Signal recognition particle 54 kDa protein (srp54), Haloferax volcanii

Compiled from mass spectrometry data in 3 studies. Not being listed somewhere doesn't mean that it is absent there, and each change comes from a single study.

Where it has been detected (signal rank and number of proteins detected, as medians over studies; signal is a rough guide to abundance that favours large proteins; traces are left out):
cultured cells | no. 280 of 2100 (2 studies, 170 to 390)

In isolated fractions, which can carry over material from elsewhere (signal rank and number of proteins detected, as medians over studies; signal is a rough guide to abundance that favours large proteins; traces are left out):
cultured cells, soluble fraction | no. 510 of 2200 (1 study)
cultured cells, membranes | no. 560 of 2200 (1 study)